PADG_01427 (40S ribosomal protein S12) in Paracoccidioides brasiliensis

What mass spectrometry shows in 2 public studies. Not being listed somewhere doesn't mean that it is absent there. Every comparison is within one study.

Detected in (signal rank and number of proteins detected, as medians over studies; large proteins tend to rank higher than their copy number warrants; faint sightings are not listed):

- cultured cells: #210 of 1800 (1 study)
- yeast cells: #180 of 1200 (1 study)

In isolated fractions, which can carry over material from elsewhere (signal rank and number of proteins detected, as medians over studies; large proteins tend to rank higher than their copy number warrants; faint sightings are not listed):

- cultured cells, extracellular vesicles: #120 of 660 (1 study)